Elongation factor Tu (GLYMA_03G150600) in Glycine max

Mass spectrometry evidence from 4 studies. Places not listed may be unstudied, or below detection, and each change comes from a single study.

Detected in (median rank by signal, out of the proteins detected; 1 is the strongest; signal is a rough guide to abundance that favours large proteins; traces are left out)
radicle — no. 220 of 3100 (1 study)
leaf — no. 650 of 7200 (1 study)
tofu — no. 600 of 1300 (1 study)
miso (microbial community with Glycine max) — no. 570 of 1200 (1 study)
leaf (Glycine max with Tetranychus urticae) — no. 560 of 840 (1 study)